Proteins in whole-cell lysate of human DLD-1 colorectal cancer cells carrying an auxin-inducible degron on PCID2 (rows 1–228 of 1827)

DLD-1 is a human colorectal adenocarcinoma cell line. In this line, both copies of the PCID2 gene were edited to add an auxin-inducible degron, a tag that lets the protein be destroyed rapidly when the plant hormone auxin is added. PCID2 is a subunit of TREX-2, a complex that docks at the nuclear basket of the pore and helps export mRNA. These cells were grown without auxin, so PCID2 should be intact, and the whole lysate was analysed without labelling.

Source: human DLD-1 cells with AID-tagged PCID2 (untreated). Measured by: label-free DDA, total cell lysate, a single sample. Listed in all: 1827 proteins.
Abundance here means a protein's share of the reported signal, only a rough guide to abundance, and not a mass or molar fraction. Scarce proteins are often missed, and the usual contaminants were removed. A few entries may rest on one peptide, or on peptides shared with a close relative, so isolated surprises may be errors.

GAPDH Glyceraldehyde-3-phosphate dehydrogenase [P04406] [46000 ppm]
PKM Pyruvate kinase PKM [P14618] [31000 ppm]
HSPD1 60 kDa heat shock protein, mitochondrial [P10809] [19000 ppm]
ENO1 Alpha-enolase [P06733] [19000 ppm]
NPM1 Nucleophosmin [P06748] [13000 ppm]
HSPA8 Heat shock cognate 71 kDa protein [P11142] [13000 ppm]
HSPA5 Endoplasmic reticulum chaperone BiP [P11021] [12000 ppm]
EEF2 Elongation factor 2 [P13639] [12000 ppm]
HSP90AA1 Heat shock protein HSP 90-alpha [P07900] [12000 ppm]
PPIA Peptidyl-prolyl cis-trans isomerase A [P62937] [11000 ppm]
PLEC Plectin [Q15149] [11000 ppm]
ALDOA Fructose-bisphosphate aldolase A [P04075] [9400 ppm]
HSP90AB1 Heat shock protein HSP 90-beta [P08238] [9300 ppm]
FLNA Filamin-A [P21333] [8700 ppm]
AHNAK Neuroblast differentiation-associated protein AHNAK [Q09666] [8700 ppm]
HNRNPK Heterogeneous nuclear ribonucleoprotein K [P61978] [8000 ppm]
HNRNPA2B1 Heterogeneous nuclear ribonucleoproteins A2/B1 [P22626] [7400 ppm]
LDHA L-lactate dehydrogenase A chain [P00338] [7100 ppm]
TPI1 Triosephosphate isomerase [P60174] [6800 ppm]
NCL Nucleolin [P19338] [6700 ppm]
HSP90B1 Endoplasmin [P14625] [6300 ppm]
LMNA Prelamin-A/C [P02545] [6300 ppm]
LDHB L-lactate dehydrogenase B chain [P07195] [6300 ppm]
MYH9 Myosin-9 [P35579] [5800 ppm]
H4C1 Histone H4 [P62805] [5700 ppm]
HSPE1 10 kDa heat shock protein, mitochondrial [P61604] [5600 ppm]
PFN1 Profilin-1 [P07737] [5600 ppm]
TUBB Tubulin beta chain [P07437] [5300 ppm]
ANXA2 Annexin A2 [P07355] [5100 ppm]
HSPB1 Heat shock protein beta-1 [P04792] [5000 ppm]
P4HB Protein disulfide-isomerase [P07237] [4900 ppm]
PDIA3 Protein disulfide-isomerase A3 [P30101] [4900 ppm]
YWHAZ 14-3-3 protein zeta/delta [P63104] [4800 ppm]
HSPA9 Stress-70 protein, mitochondrial [P38646] [4800 ppm]
AGR2 Anterior gradient protein 2 homolog [O95994] [4600 ppm]
VCP Transitional endoplasmic reticulum ATPase [P55072] [4500 ppm]
HNRNPU Heterogeneous nuclear ribonucleoprotein U [Q00839] [4500 ppm]
HNRNPA1 Heterogeneous nuclear ribonucleoprotein A1 [P09651] [4400 ppm]
CLTC Clathrin heavy chain 1 [Q00610] [4300 ppm]
PGK1 Phosphoglycerate kinase 1 [P00558] [4200 ppm]
ATP5F1B ATP synthase F(1) complex subunit beta, mitochondrial [P06576] [4200 ppm]
CCT2 T-complex protein 1 subunit beta [P78371] [4100 ppm]
PRDX1 Peroxiredoxin-1 [Q06830] [4100 ppm]
GSTP1 Glutathione S-transferase P [P09211] [4100 ppm]
ATP5F1A ATP synthase F(1) complex subunit alpha, mitochondrial [P25705] [4100 ppm]
CALR Calreticulin [P27797] [4000 ppm]
MDH2 Malate dehydrogenase, mitochondrial [P40926] [4000 ppm]
GANAB Neutral alpha-glucosidase AB [Q14697] [3900 ppm]
RAN GTP-binding nuclear protein Ran [P62826] [3800 ppm]
CCT4 T-complex protein 1 subunit delta [P50991] [3800 ppm]
HNRNPM Heterogeneous nuclear ribonucleoprotein M [P52272] [3700 ppm]
CFL1 Cofilin-1 [P23528] [3500 ppm]
RPSA Small ribosomal subunit protein uS2 [P08865] [3500 ppm]
PPIB Peptidyl-prolyl cis-trans isomerase B [P23284] [3500 ppm]
HNRNPA3 Heterogeneous nuclear ribonucleoprotein A3 [P51991] [3500 ppm]
FLNB Filamin-B [O75369] [3400 ppm]
FASN Fatty acid synthase [P49327] [3400 ppm]
XRCC5 X-ray repair cross-complementing protein 5 [P13010] [3300 ppm]
XRCC6 X-ray repair cross-complementing protein 6 [P12956] [3300 ppm]
SPTBN1 Spectrin beta chain, non-erythrocytic 1 [Q01082] [3200 ppm]
PRDX2 Peroxiredoxin-2 [P32119] [3200 ppm]
RPL4 Large ribosomal subunit protein uL4 [P36578] [3200 ppm]
CCT8 T-complex protein 1 subunit theta [P50990] [3100 ppm]
PRKDC DNA-dependent protein kinase catalytic subunit [P78527] [3100 ppm]
RACK1 Small ribosomal subunit protein RACK1 [P63244] [3100 ppm]
DYNC1H1 Cytoplasmic dynein 1 heavy chain 1 [Q14204] [3000 ppm]
GPI Glucose-6-phosphate isomerase [P06744] [3000 ppm]
YWHAE 14-3-3 protein epsilon [P62258] [2900 ppm]
PDIA6 Protein disulfide-isomerase A6 [Q15084] [2900 ppm]
LRPPRC Leucine-rich PPR motif-containing protein, mitochondrial [P42704] [2900 ppm]
RPL6 Large ribosomal subunit protein eL6 [Q02878] [2900 ppm]
CCT5 T-complex protein 1 subunit epsilon [P48643] [2900 ppm]
HNRNPL Heterogeneous nuclear ribonucleoprotein L [P14866] [2800 ppm]
KPNB1 Importin subunit beta-1 [Q14974] [2800 ppm]
PCBP1 Poly(rC)-binding protein 1 [Q15365] [2700 ppm]
UBA1 Ubiquitin-like modifier-activating enzyme 1 [P22314] [2700 ppm]
PHGDH D-3-phosphoglycerate dehydrogenase [O43175] [2700 ppm]
HNRNPC Heterogeneous nuclear ribonucleoproteins C1/C2 [P07910] [2700 ppm]
CCT3 T-complex protein 1 subunit gamma [P49368] [2700 ppm]
VDAC1 Non-selective voltage-gated ion channel VDAC1 [P21796] [2600 ppm]
ACTN4 Alpha-actinin-4 [O43707] [2600 ppm]
EPRS1 Bifunctional glutamate/proline--tRNA ligase [P07814] [2600 ppm]
TCP1 T-complex protein 1 subunit alpha [P17987] [2500 ppm]
RPL7 Large ribosomal subunit protein uL30 [P18124] [2500 ppm]
CCT7 T-complex protein 1 subunit eta [Q99832] [2400 ppm]
MIF Macrophage migration inhibitory factor [P14174] [2400 ppm]
CCT6A T-complex protein 1 subunit zeta [P40227] [2400 ppm]
CANX Calnexin [P27824] [2400 ppm]
PTBP1 Polypyrimidine tract-binding protein 1 [P26599] [2400 ppm]
RPS8 Small ribosomal subunit protein eS8 [P62241] [2400 ppm]
PCNA Proliferating cell nuclear antigen [P12004] [2300 ppm]
TRIM28 Transcription intermediary factor 1-beta [Q13263] [2300 ppm]
SHMT2 Serine hydroxymethyltransferase, mitochondrial [P34897] [2300 ppm]
RPL3 Large ribosomal subunit protein uL3 [P39023] [2200 ppm]
PGD 6-phosphogluconate dehydrogenase, decarboxylating [P52209] [2200 ppm]
HSPH1 Heat shock protein 105 kDa [Q92598] [2200 ppm]
MATR3 Matrin-3 [P43243] [2200 ppm]
CPOX Oxygen-dependent coproporphyrinogen-III oxidase, mitochondrial [P36551] [2200 ppm]
EEF1D Elongation factor 1-delta [P29692] [2200 ppm]
NONO Non-POU domain-containing octamer-binding protein [Q15233] [2200 ppm]
SPTAN1 Spectrin alpha chain, non-erythrocytic 1 [Q13813] [2200 ppm]
PHB2 Prohibitin-2 [Q99623] [2100 ppm]
RPS3 Small ribosomal subunit protein uS3 [P23396] [2100 ppm]
EZR Ezrin [P15311] [2100 ppm]
TUFM Elongation factor Tu, mitochondrial [P49411] [2100 ppm]
STIP1 Stress-induced-phosphoprotein 1 [P31948] [2100 ppm]
TXN Thioredoxin [P10599] [2100 ppm]
PA2G4 Proliferation-associated protein 2G4 [Q9UQ80] [2100 ppm]
RPN1 Dolichyl-diphosphooligosaccharide--protein glycosyltransferase subunit 1 [P04843] [2000 ppm]
VDAC2 Non-selective voltage-gated ion channel VDAC2 [P45880] [2000 ppm]
DHX9 ATP-dependent RNA helicase A [Q08211] [2000 ppm]
PHB1 Prohibitin 1 [P35232] [2000 ppm]
PAICS Bifunctional phosphoribosylaminoimidazole carboxylase/phosphoribosylaminoimidazole succinocarboxamide synthetase [P22234] [2000 ppm]
LMNB1 Lamin-B1 [P20700] [2000 ppm]
KHSRP Far upstream element-binding protein 2 [Q92945] [2000 ppm]
TKT Transketolase [P29401] [2000 ppm]
PARP1 Poly [ADP-ribose] polymerase 1 [P09874] [1900 ppm]
RPL7A Large ribosomal subunit protein eL8 [P62424] [1900 ppm]
RPS7 Small ribosomal subunit protein eS7 [P62081] [1900 ppm]
RPS3A Small ribosomal subunit protein eS1 [P61247] [1900 ppm]
PDIA4 Protein disulfide-isomerase A4 [P13667] [1900 ppm]
ATIC Bifunctional purine biosynthesis protein ATIC [P31939] [1800 ppm]
HMGB1 High mobility group protein B1 [P09429] [1800 ppm]
RPLP2 Large ribosomal subunit protein P2 [P05387] [1800 ppm]
MTHFD1 C-1-tetrahydrofolate synthase, cytoplasmic [P11586] [1800 ppm]
VCL Vinculin [P18206] [1800 ppm]
EEF1G Elongation factor 1-gamma [P26641] [1800 ppm]
RPL13 Large ribosomal subunit protein eL13 [P26373] [1800 ppm]
CLIC1 Chloride intracellular channel protein 1 [O00299] [1800 ppm]
EIF3A Eukaryotic translation initiation factor 3 subunit A [Q14152] [1800 ppm]
ACLY ATP-citrate synthase [P53396] [1700 ppm]
CKAP4 Cytoskeleton-associated protein 4 [Q07065] [1700 ppm]
IMPDH2 Inosine-5'-monophosphate dehydrogenase 2 [P12268] [1700 ppm]
SLC3A2 Amino acid transporter heavy chain SLC3A2 [P08195] [1700 ppm]
GART Trifunctional purine biosynthetic protein adenosine-3 [P22102] [1700 ppm]
SFPQ Splicing factor, proline- and glutamine-rich [P23246] [1700 ppm]
PSAT1 Phosphoserine aminotransferase [Q9Y617] [1600 ppm]
DSP Desmoplakin [P15924] [1600 ppm]
RPS15A Small ribosomal subunit protein uS8 [P62244] [1600 ppm]
ILF2 Interleukin enhancer-binding factor 2 [Q12905] [1600 ppm]
RPL12 Large ribosomal subunit protein uL11 [P30050] [1600 ppm]
HSPA4 Heat shock 70 kDa protein 4 [P34932] [1600 ppm]
RPS12 Small ribosomal subunit protein eS12 [P25398] [1600 ppm]
RPS4X Small ribosomal subunit protein eS4, X isoform [P62701] [1600 ppm]
RPL5 Large ribosomal subunit protein uL18 [P46777] [1500 ppm]
CTSD Cathepsin D [P07339] [1500 ppm]
WDR1 WD repeat-containing protein 1 [O75083] [1500 ppm]
LGALS3 Galectin-3 [P17931] [1500 ppm]
RPL15 Large ribosomal subunit protein eL15 [P61313] [1500 ppm]
RPS16 Small ribosomal subunit protein uS9 [P62249] [1500 ppm]
DDX5 Probable ATP-dependent RNA helicase DDX5 [P17844] [1500 ppm]
RPS18 Small ribosomal subunit protein uS13 [P62269] [1500 ppm]
SRSF3 Serine/arginine-rich splicing factor 3 [P84103] [1500 ppm]
RPL18 Large ribosomal subunit protein eL18 [Q07020] [1500 ppm]
UGP2 UTP--glucose-1-phosphate uridylyltransferase [Q16851] [1500 ppm]
IPO5 Importin-5 [O00410] [1400 ppm]
RPS5 Small ribosomal subunit protein uS7 [P46782] [1400 ppm]
SNRNP200 U5 small nuclear ribonucleoprotein 200 kDa helicase [O75643] [1400 ppm]
PPA1 Inorganic pyrophosphatase [Q15181] [1400 ppm]
SRSF1 Serine/arginine-rich splicing factor 1 [Q07955] [1400 ppm]
SLC25A3 Solute carrier family 25 member 3 [Q00325] [1400 ppm]
RPS9 Small ribosomal subunit protein uS4 [P46781] [1400 ppm]
RPL8 Large ribosomal subunit protein uL2 [P62917] [1300 ppm]
CAP1 Adenylyl cyclase-associated protein 1 [Q01518] [1300 ppm]
PCBP2 Poly(rC)-binding protein 2 [Q15366] [1300 ppm]
IARS1 Isoleucine--tRNA ligase, cytoplasmic [P41252] [1300 ppm]
RPS2 Small ribosomal subunit protein uS5 [P15880] [1300 ppm]
PEBP1 Phosphatidylethanolamine-binding protein 1 [P30086] [1300 ppm]
CACYBP Calcyclin-binding protein [Q9HB71] [1300 ppm]
PRDX3 Thioredoxin-dependent peroxide reductase, mitochondrial [P30048] [1300 ppm]
RPL9 Large ribosomal subunit protein uL6 [P32969] [1300 ppm]
DPYSL2 Dihydropyrimidinase-related protein 2 [Q16555] [1300 ppm]
HNRNPF Heterogeneous nuclear ribonucleoprotein F [P52597] [1300 ppm]
EIF4A3 Eukaryotic initiation factor 4A-III [P38919] [1200 ppm]
JUP Junction plakoglobin [P14923] [1200 ppm]
DDX1 ATP-dependent RNA helicase DDX1 [Q92499] [1200 ppm]
G6PD Glucose-6-phosphate 1-dehydrogenase [P11413] [1200 ppm]
HNRNPAB Heterogeneous nuclear ribonucleoprotein A/B [Q99729] [1200 ppm]
SLC2A1 Solute carrier family 2, facilitated glucose transporter member 1 [P11166] [1200 ppm]
UGDH UDP-glucose 6-dehydrogenase [O60701] [1200 ppm]
CAND1 Cullin-associated NEDD8-dissociated protein 1 [Q86VP6] [1200 ppm]
DDX39B Spliceosome RNA helicase DDX39B [Q13838] [1200 ppm]
EIF4A1 Eukaryotic initiation factor 4A-I [P60842] [1200 ppm]
RPL11 Large ribosomal subunit protein uL5 [P62913] [1200 ppm]
VARS1 Valine--tRNA ligase [P26640] [1200 ppm]
RPS20 Small ribosomal subunit protein uS10 [P60866] [1200 ppm]
RPLP1 Large ribosomal subunit protein P1 [P05386] [1200 ppm]
ILF3 Interleukin enhancer-binding factor 3 [Q12906] [1200 ppm]
RPL10A Large ribosomal subunit protein uL1 [P62906] [1200 ppm]
RPS11 Small ribosomal subunit protein uS17 [P62280] [1200 ppm]
TLN1 Talin-1 [Q9Y490] [1200 ppm]
CS Citrate synthase, mitochondrial [O75390] [1200 ppm]
GARS1 Glycine--tRNA ligase [P41250] [1200 ppm]
IDH1 Isocitrate dehydrogenase [NADP] cytoplasmic [O75874] [1200 ppm]
MCM7 DNA replication licensing factor MCM7 [P33993] [1100 ppm]
PTMA Prothymosin alpha [P06454] [1100 ppm]
TFRC Transferrin receptor protein 1 [P02786] [1100 ppm]
SLC25A5 ADP/ATP translocase 2 [P05141] [1100 ppm]
RPS13 Small ribosomal subunit protein uS15 [P62277] [1100 ppm]
SOD1 Superoxide dismutase [Cu-Zn] [P00441] [1100 ppm]
RPS19 Small ribosomal subunit protein eS19 [P39019] [1100 ppm]
ACTB Actin, cytoplasmic 1 [P60709] [1100 ppm]
RPS6 Small ribosomal subunit protein eS6 [P62753] [1100 ppm]
PRKCSH Glucosidase 2 subunit beta [P14314] [1100 ppm]
YARS1 Tyrosine--tRNA ligase, cytoplasmic [P54577] [1100 ppm]
NASP Nuclear autoantigenic sperm protein [P49321] [1100 ppm]
ACTG1 Actin, cytoplasmic 2 [P63261] [1100 ppm]
PSMA1 Proteasome subunit alpha type-1 [P25786] [1100 ppm]
NAP1L1 Nucleosome assembly protein 1-like 1 [P55209] [1100 ppm]
HNRNPH1 Heterogeneous nuclear ribonucleoprotein H [P31943] [1100 ppm]
XPO1 Exportin-1 [O14980] [1100 ppm]
OLA1 Obg-like ATPase 1 [Q9NTK5] [1100 ppm]
RARS1 Arginine--tRNA ligase, cytoplasmic [P54136] [1000 ppm]
TXNDC5 Thioredoxin domain-containing protein 5 [Q8NBS9] [1000 ppm]
EPCAM Epithelial cell adhesion molecule [P16422] [1000 ppm]
PSMD1 26S proteasome non-ATPase regulatory subunit 1 [Q99460] [1000 ppm]
PRPF19 Pre-mRNA-processing factor 19 [Q9UMS4] [1000 ppm]
RPL13A Large ribosomal subunit protein uL13 [P40429] [990 ppm]
PSMA6 Proteasome subunit alpha type-6 [P60900] [980 ppm]
HYOU1 Hypoxia up-regulated protein 1 [Q9Y4L1] [980 ppm]
PTGES3 Prostaglandin E synthase 3 [Q15185] [980 ppm]
CAD Multifunctional protein CAD [P27708] [970 ppm]
ERH Enhancer of rudimentary homolog [P84090] [970 ppm]
RPS17 Small ribosomal subunit protein eS17 [P08708] [970 ppm]
ABCE1 ATP-binding cassette sub-family E member 1 [P61221] [960 ppm]
SSRP1 FACT complex subunit SSRP1 [Q08945] [960 ppm]
SET Protein SET [Q01105] [950 ppm]
CTNND1 Catenin delta-1 [O60716] [950 ppm]

Glycolytic enzymes such as GAPDH, pyruvate kinase and enolase lead the list, along with cytosolic, mitochondrial and ER chaperones, which is typical of a fast-growing cancer cell line. AGR2, a secretory protein of intestinal goblet cells, is among the most abundant proteins and fits the colonic epithelial origin of DLD-1.